**Polr3C (DNA-directed RNA polymerase III subunit RPC3), Drosophila melanogaster**

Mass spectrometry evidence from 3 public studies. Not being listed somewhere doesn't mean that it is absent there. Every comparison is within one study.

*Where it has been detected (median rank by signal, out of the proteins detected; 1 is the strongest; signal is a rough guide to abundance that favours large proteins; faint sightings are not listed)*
larva: #1800 of 5000 (1 study)
prepupa: #2500 of 6900 (1 study)

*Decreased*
P. entomophila infection (16 h) vs uninfected, in dissected guts of adult female Drosophila melanogaster: 5.9x (n=5)
Virilizer knockdown vs lacZ control knockdown, in Drosophila S2R+ cells: 1.6x (n=4)